# 4-hydroxy-tetrahydrodipicolinate synthase (dapA), Enterococcus faecalis

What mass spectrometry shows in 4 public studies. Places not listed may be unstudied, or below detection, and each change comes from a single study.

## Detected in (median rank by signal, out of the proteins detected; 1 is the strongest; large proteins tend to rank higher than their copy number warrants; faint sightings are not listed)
  cultured cells	rank 660 of 1700 (3 studies, 350 to 880)
  biofilm (Proteus mirabilis with Enterococcus faecalis)	rank 1400 of 5000 (1 study)

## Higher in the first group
  6 h vs 1 h after dilution into fresh BHI, in Enterococcus faecalis OG1RF cultures in BHI broth: 1.4× (n=3)